Title: MACF1 – Microtubule-actin cross-linking factor 1, isoforms 1/2/3/4/5, Homo sapiens (entries 1 to 242 of 1210)

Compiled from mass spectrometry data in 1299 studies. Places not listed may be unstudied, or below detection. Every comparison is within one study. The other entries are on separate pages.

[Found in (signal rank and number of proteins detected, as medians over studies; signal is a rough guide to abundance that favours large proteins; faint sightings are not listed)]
* RC-K8 cells; #5 of 7800 (1 study)
* iPSC-derived neural cells; #7 of 8300 (1 study)
* iPSC-derived neuronal cells; #7 of 7600 (1 study)
* mammary xenograft tumor (Homo sapiens with Mus musculus); #8 of 8100 (1 study)
* embryoid bodies; #8 of 7200 (1 study)
* endothelial cells; #8 of 4300 (1 study)
* LM2 cells; #17 of 7400 (1 study)
* NCI-H1568 cells; #19 of 7200 (1 study)
* osteosarcoma cells; #20 of 7100 (1 study)
* fibroblasts (Homo sapiens with Murine respirovirus); #21 of 7300 (1 study)
* JJN-3 cells; #23 of 8400 (1 study)
* renal proximal tubular epithelial cells (Homo sapiens with BK polyomavirus); #22 of 7500 (1 study)
* mesangial cells; #22 of 6800 (1 study)
* HFFF-TERT fibroblasts (Homo sapiens with Human betaherpesvirus 5); #22 of 7000 (2 studies, 19 to 26)
* renal proximal tubular epithelial cells; #24 of 7500 (1 study)
* THP-1 macrophages (Homo sapiens with Vaccinia virus); #25 of 7200 (1 study)
* pleura; #23 of 5500 (1 study)
* giant cell tumor of bone cells; #27 of 7000 (1 study)
* 1BR3-hTERT cells; #32 of 7400 (1 study)
* fibroblasts (Homo sapiens with Human betaherpesvirus 5); #31 of 6900 (1 study)
* kidney tubular epithelial cells; #36 of 9200 (1 study)
* urothelial cells (Homo sapiens with BK polyomavirus); #33 of 7500 (1 study)
* urothelial cells; #35 of 7500 (1 study)
* OCI-Ly1 cells; #36 of 7900 (1 study)
* GSC456 glioblastoma stem cells; #34 of 7000 (1 study)
* osteoblasts; #38 of 7100 (1 study)
* KBM-7 cells; #41 of 7500 (1 study)
* HFFF2 cells; #41 of 6700 (1 study)
* D283 Med cells; #50 of 9600 (1 study)
* SNU-C5 cells (Homo sapiens with Escherichia coli); #49 of 9100 (1 study)
* SNU-C5 cells; #47 of 8000 (1 study)
* A549-hACE2 cells (Homo sapiens with Severe acute respiratory syndrome coronavirus 2); #48 of 6700 (1 study)
* SNU-423 cells; #48 of 6600 (1 study)
* A549-hACE2 cells; #49 of 6700 (1 study)
* NCI-H929 cells; #56 of 8500 (1 study)
* prefrontal cortex; #58 of 8500 (1 study)
* HFFF2 cells (Homo sapiens with Human betaherpesvirus 5); #55 of 6800 (1 study)
* MEL202 R625G-DEG cells; #60 of 7900 (1 study)
* HFFF-TERT fibroblasts (Homo sapiens with human cytomegalovirus); #52 of 5800 (1 study)
* TIG-3 cells; #57 of 6700 (1 study)
* Hep3B2.1-7 cells; #57 of 6600 (1 study)
* iPSC-derived retinal pigment epithelium; #65 of 7600 (1 study)
* hTERT RPE-1 cells; #65 of 7100 (3 studies, 19 to 1100)
* HFFF-TERT fibroblasts (Homo sapiens with Vaccinia virus); #64 of 6900 (2 studies, 21 to 110)
* fibroblasts (Homo sapiens with human cytomegalovirus); #65 of 6600 (1 study)
* HFFF-TERT fibroblasts; #66 of 6900 (2 studies, 22 to 110)
* iPSC-derived astrocytes (Homo sapiens with JC polyomavirus); #76 of 7600 (1 study)
* retinal pigment epithelium; #75 of 7100 (1 study)
* TT cells; #80 of 8100 (1 study)
* MDA-MB-231-LM2 cells; #74 of 5600 (1 study)
* ovarian clear cell carcinoma cells; #86 of 6100 (1 study)
* synovial membrane; #93 of 7000 (1 study)
* Patu-T cells; #59 of 2800 (1 study)
* valve interstitial cells; #110 of 7600 (1 study)
* luminal progenitor cells; #100 of 5800 (1 study)
* stem cell-derived cerebral organoids; #100 of 5600 (1 study)
* Hs 578T cells; #100 of 5600 (2 studies, 53 to 150)
* astrocytes (Homo sapiens with Human immunodeficiency virus 1 with Severe acute respiratory syndrome coronavirus 2); #100 of 5600 (1 study)
* HaCaT cells (Homo sapiens with Human alphaherpesvirus 1); #110 of 5800 (1 study)
* tumor; #120 of 6200 (1 study)
* cancer cell lines; #130 of 6900 (2 studies, 71 to 190)
* bladder cancer cell lines; #110 of 4900 (1 study)
* cortical organoids; #110 of 4900 (4 studies, 7 to 740)
* astrocytes (Homo sapiens with Severe acute respiratory syndrome coronavirus 2); #120 of 5600 (1 study)
* ABC-1 cells; #100 of 3300 (1 study)
* internal thoracic artery endothelial cells; #99 of 3000 (1 study)
* T2 cells; #120 of 4700 (1 study)
* testis; #140 of 5700 (1 study)
* kidney tubulointerstitium; #150 of 6800 (1 study)
* GP2d cells; #150 of 6200 (1 study)
* COR-L24 cells; #180 of 8500 (1 study)
* organotypic epidermis; #160 of 6700 (1 study)
* bone marrow mesenchymal stem cells; #140 of 5500 (2 studies, 26 to 260)
* cultured breast cell line; #160 of 6900 (1 study)
* SU.86.86 cells; #180 of 7900 (1 study)
* BT-20 cells; #180 of 8100 (1 study)
* CuFi-5 cells; #120 of 3700 (1 study)
* lentoid bodies; #200 of 8700 (1 study)
* 1321N1 cells; #220 of 11000 (1 study)
* dermal lymphatic endothelial cells; #140 of 4600 (1 study)
* pancreatic neuroendocrine neoplasm; #190 of 7000 (1 study)
* acute myeloid leukemia cells; #150 of 4300 (1 study)
* OECM-1 cells; #190 of 6700 (1 study)
* MCF7 and T47D cells; #200 of 7400 (1 study)
* HCA2 fibroblasts; #100 of 2000 (1 study)
* hepatic stellate cells; #190 of 6400 (1 study)
* bronchial epithelial cells (Homo sapiens with Severe acute respiratory syndrome-related coronavirus); #180 of 5400 (1 study)
* BT-549 cells; #180 of 5900 (4 studies, 41 to 2300)
* lymph node; #110 of 2000 (1 study)
* bronchial epithelial cells (Homo sapiens with Severe acute respiratory syndrome coronavirus 2); #190 of 5400 (1 study)
* femoral artery; #160 of 3600 (1 study)
* HCCLM3 cells; #200 of 5800 (1 study)
* liver sinusoidal endothelial cells; #230 of 6800 (1 study)
* GAMG cells; #230 of 7000 (2 studies, 160 to 300)
* mammary epithelial and breast cancer cell lines; #190 of 4300 (1 study)
* SET-2 cells; #230 of 5900 (1 study)
* KM12L4a cells; #220 of 5600 (1 study)
* differentiated neural progenitor cells; #230 of 5900 (1 study)
* iPSC-derived myoblasts; #230 of 5700 (1 study)
* mesenchymal stem cells; #240 of 6300 (3 studies, 88 to 380)
* SW1710 cells; #160 of 2500 (1 study)
* trophectoderm stem cells; #170 of 3000 (1 study)
* placenta barrier model; #270 of 7000 (1 study)
* bone marrow stromal stem cells; #200 of 3700 (1 study)
* alveoli; #120 of 1400 (1 study)
* U1 cells (Homo sapiens with Human immunodeficiency virus 1); #270 of 6400 (1 study)
* intracellular in epithelial cells (Pseudomonas aeruginosa with Homo sapiens); #220 of 4200 (1 study)
* nasal mucosa; #210 of 4000 (1 study)
* proximal tubular epithelial cells; #270 of 6400 (1 study)
* MDA-MB-468 cells; #270 of 6200 (4 studies, 68 to 320)
* brain microvascular endothelial cells; #230 of 4500 (4 studies, 170 to 240)
* liver spheroids; #270 of 5900 (1 study)
* A549 cells (Homo sapiens with Human adenovirus C serotype 5); #270 of 5600 (1 study)
* SW480 and SW620 cells; #220 of 3700 (1 study)
* embryonic stem cells; #300 of 7100 (6 studies, 25 to 3000)
* adipose tissue mast cells; #200 of 3000 (1 study)
* cancer-associated fibroblasts; #290 of 6700 (2 studies, 41 to 550)
* CD34+ hematopoietic stem/progenitor cells; #300 of 7000 (1 study)
* midbrain organoids; #240 of 4400 (2 studies, 160 to 320)
* UM-UC-3 cells; #240 of 4100 (2 studies, 120 to 360)
* SK-N-SH cells (Homo sapiens with Severe acute respiratory syndrome coronavirus 2); #260 of 4600 (1 study)
* OKF6/TERT1 cells; #240 of 4100 (1 study)
* hippocampal graft (Homo sapiens with Mus musculus); #330 of 7600 (1 study)
* HFF-1 cells (Homo sapiens with Human betaherpesvirus 5); #280 of 5100 (1 study)
* N/TERT-1 keratinocytes; #330 of 6900 (1 study)
* RS4;11 cells; #300 of 5800 (1 study)
* iPSC-derived cardioids; #270 of 4600 (1 study)
* KGN cells; #260 of 4100 (3 studies, 140 to 1800)
* iPS cells; #240 of 3400 (5 studies, 190 to 1500)
* pericytes (Homo sapiens with Human immunodeficiency virus 1 with Severe acute respiratory syndrome coronavirus 2); #340 of 6500 (1 study)
* HUVEC-CS cells; #320 of 5900 (1 study)
* LS180 cells; #440 of 11000 (1 study)
* pancreatic duct-like organoids; #300 of 5200 (2 studies, 200 to 410)
* germinal vesicle oocytes; #330 of 6000 (1 study)
* SD-1 cells; #330 of 5700 (1 study)
* K029A cells; #360 of 6600 (1 study)
* Kasumi-1 cells; #310 of 5000 (2 studies, 120 to 500)
* pericytes (Homo sapiens with Severe acute respiratory syndrome coronavirus 2); #360 of 6500 (1 study)
* small airway; #230 of 2600 (1 study)
* craniopharyngioma; #270 of 3600 (1 study)
* RERF-LC-KJ cells; #260 of 3300 (1 study)
* KYSE-270 cells; #420 of 8300 (1 study)
* myoblasts; #240 of 2700 (2 studies, 190 to 290)
* SUIT-2.028 cells; #200 of 1700 (1 study)
* myoblasts (Homo sapiens with Zika virus); #270 of 3300 (1 study)
* KG-1a cells; #370 of 6000 (1 study)
* UT-7 cells; #360 of 5900 (1 study)
* tumor pericytes; #360 of 5600 (1 study)
* Huh7 cells (Homo sapiens with MERS coronavirus); #400 of 6900 (1 study)
* ME-1 cells; #370 of 5800 (1 study)
* T47D cells; #360 of 5600 (3 studies, 270 to 480)
* bronchial epithelial cells; #300 of 3600 (2 studies, 160 to 430)
* A-498 cells; #370 of 5300 (2 studies, 52 to 690)
* low-grade serous ovarian carcinoma cell lines; #370 of 5500 (1 study)
* tonsil; #360 of 5000 (1 study)
* SW1990 cells; #430 of 7000 (1 study)
* skin-derived mast cells; #330 of 4100 (1 study)
* HEL92.1.7 cells; #400 of 5800 (1 study)
* HBEC3-KT cells; #360 of 4600 (1 study)
* H226 cells; #300 of 3100 (1 study)
* A673 cells; #420 of 5900 (2 studies, 290 to 550)
* colon organoids; #320 of 3300 (3 studies, 67 to 2500)
* Huh7 cells (Homo sapiens with SARS coronavirus); #440 of 6500 (1 study)
* metastatic tumor; #250 of 2100 (1 study)
* dermal microvascular endothelial cells; #450 of 6700 (2 studies, 8 to 900)
* urothelial tumoroids; #340 of 3800 (1 study)
* ERα-CALUX cells; #390 of 4700 (1 study)
* cultured cancer cells; #520 of 8300 (1 study)
* ARPE-19 cells; #460 of 6600 (2 studies, 12 to 910)
* Tig120 fibroblasts; #340 of 3500 (1 study)
* RH36 cells; #380 of 4300 (1 study)
* U251 cells; #420 of 5400 (3 studies, 180 to 1600)
* U937 cells; #440 of 5800 (5 studies, 11 to 970)
* Panc 10.05 cells; #430 of 5500 (1 study)
* medulloblastoma; #510 of 7700 (2 studies, 480 to 540)
* pericytes; #470 of 6500 (1 study)
* MD55A3 cells; #510 of 7700 (1 study)
* iPSC-derived cardiac cells; #490 of 6800 (1 study)
* honeycomb cyst airway; #350 of 3500 (1 study)
* OVCAR-8 cells; #470 of 6300 (2 studies, 270 to 670)
* amnion; #280 of 2100 (1 study)
* HFE145 cells; #300 of 2400 (1 study)
* gingival fibroblasts (Homo sapiens with Human alphaherpesvirus 1); #440 of 5200 (1 study)
* SKOV3-IP1 cells; #480 of 6300 (1 study)
* right atrial appendage; #380 of 3900 (1 study)
* low-grade serous ovarian cancer cells; #360 of 3400 (1 study)
* lymphoblastoid cells; #370 of 3600 (2 studies, 88 to 650)
* glomerulus; #260 of 1800 (4 studies, 200 to 1300)
* medulloblastoma tumor; #560 of 8300 (1 study)
* 451Lu cells; #390 of 4000 (1 study)
* dental pulp stem cells; #410 of 4400 (1 study)
* LNCaP AI cells; #510 of 6700 (1 study)
* LS1034 cells; #560 of 7900 (1 study)
* AC16 cells (Homo sapiens with Severe acute respiratory syndrome coronavirus 2); #410 of 4400 (1 study)
* epithelium overlying fibroblastic foci; #320 of 2500 (1 study)
* WM239A cells; #540 of 7200 (1 study)
* KG-1 cells; #490 of 6000 (1 study)
* fibroblastic foci; #330 of 2700 (1 study)
* Huh7 cells (Homo sapiens with Severe acute respiratory syndrome coronavirus 2); #490 of 5900 (2 studies, 180 to 800)
* HEK293T cells (Homo sapiens with Human immunodeficiency virus 1); #190 of 890 (1 study)
* A549 cells (Homo sapiens with Influenza A virus); #600 of 8600 (3 studies, 140 to 2300)
* head and neck squamous cell carcinoma tumor; #620 of 9200 (1 study)
* cerebellum; #400 of 3700 (5 studies, 120 to 1500)
* T-ALL cells; #570 of 7500 (1 study)
* bone marrow stromal cells; #360 of 2800 (2 studies, 320 to 390)
* HLE-B3 cells; #460 of 4600 (1 study)
* activated CD4+ T cells; #400 of 3400 (1 study)
* peripheral blood mononuclear cells; #530 of 5900 (5 studies, 30 to 2800)
* epidermis; #310 of 2100 (4 studies, 250 to 1400)
* coronary artery smooth muscle cells; #410 of 3600 (2 studies, 260 to 570)
* RPTEC/TERT1 cells; #400 of 3300 (2 studies, 260 to 550)
* Ewing sarcoma xenograft tumors (Homo sapiens with Mus musculus); #520 of 5600 (1 study)
* Burkitt lymphoma tumor; #490 of 4900 (1 study)
* A549 cells (Homo sapiens with Influenza B virus); #510 of 5300 (1 study)
* WI-38 cells; #360 of 2500 (1 study)
* 2102Ep cells; #400 of 3200 (1 study)
* iPSC-derived astrocytes; #600 of 6800 (4 studies, 250 to 870)
* pluripotent stem cell-derived neurons; #460 of 4100 (1 study)
* dorsolateral prefrontal cortex; #390 of 2800 (1 study)
* alveolar type 2 epithelial cells; #370 of 2600 (1 study)
* DKFZ-BT40 cells; #560 of 5600 (1 study)
* iPSC-derived cardiomyocytes; #580 of 6000 (7 studies, 170 to 2300)
* OCI-AML2 cells; #580 of 6100 (1 study)
* CHME3 cells; #460 of 3800 (1 study)
* LOUCY cells; #460 of 3600 (1 study)
* CD4+CCR6+ T cells; #540 of 5000 (1 study)
* ChiPS4 cells; #480 of 3900 (1 study)
* heart left ventricle; #480 of 4000 (4 studies, 210 to 1000)
* glioblastoma tumor; #430 of 3100 (1 study)
* synovial fibroblasts; #600 of 6000 (1 study)
* RKO cells; #560 of 5200 (9 studies, middle half 430 to 670)
* SUM159PT cells; #580 of 5600 (5 studies, 60 to 3500)
* N/TERT keratinocytes; #530 of 4700 (1 study)
* Caco-2 cells; #570 of 5200 (5 studies, 74 to 1900)
* trophoblast stem cells; #570 of 5200 (2 studies, 15 to 1100)
* ovarian tumor; #670 of 7300 (3 studies, 590 to 3600)
* glioblastoma stem cells; #440 of 2900 (2 studies, 280 to 590)
* BJ fibroblasts; #400 of 2500 (1 study)
* 2-cell embryo; #630 of 6100 (1 study)
* EOL-1 cells; #620 of 5900 (1 study)
* HPNE cells; #570 of 4900 (1 study)
* SKM-1 cells; #630 of 6000 (1 study)